## Cyp2c65, unspecific monooxygenase, Mus musculus

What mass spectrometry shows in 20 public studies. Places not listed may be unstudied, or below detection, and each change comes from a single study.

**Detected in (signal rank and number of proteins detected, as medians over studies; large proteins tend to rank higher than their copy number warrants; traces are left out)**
• proximal colon  rank 200 of 5900 (1 study)
• intestinal epithelial cells  rank 320 of 7300 (1 study)
• intestine  rank 670 of 6000 (4 studies, 290 to 3300)
• jejunum  rank 720 of 5500 (2 studies, 200 to 1200)
• feces (microbial community with Mus musculus)  rank 280 of 750 (1 study)
• stomach  rank 900 of 7700 (3 studies, 830 to 1000)
• ileum  rank 1200 of 6100 (1 study)
• large intestine  rank 1400 of 7300 (1 study)
• intestinal crypts  rank 1200 of 4100 (1 study)
• small intestine epithelium  rank 1400 of 4900 (1 study)
• distal colon  rank 2000 of 6000 (1 study)
• skeletal muscle  rank 2100 of 4600 (1 study)
• small intestine  rank 1600 of 2900 (2 studies, 250 to 3000)
• colon  rank 1500 of 2500 (3 studies, 580 to 4600)
• pancreatic cancer cells  rank 4000 of 7100 (1 study)

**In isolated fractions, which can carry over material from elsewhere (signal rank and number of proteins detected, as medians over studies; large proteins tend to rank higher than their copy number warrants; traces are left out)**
• intestine, integral membranes  rank 48 of 1900 (1 study)
• intestinal organoids, mitochondria  rank 96 of 2700 (1 study)

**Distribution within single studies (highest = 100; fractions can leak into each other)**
• stomach 100, large intestine 58, small intestine 17

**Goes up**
• 24 h starvation vs untreated [cultured Kras-driven mouse cancer cells (PMXS vector control line)]: 1.4x (n=3)
• DSS-induced colitis vs healthy control [colon of adult C57BL/6 mice]: 1.8x (n=2)

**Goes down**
• Stard7 intestinal epithelial knockout vs Stard7 floxed control, in Apc+/Min mice [intestinal crypts from 100-day-old Apc+/Min mice]: 1.9x (n=5)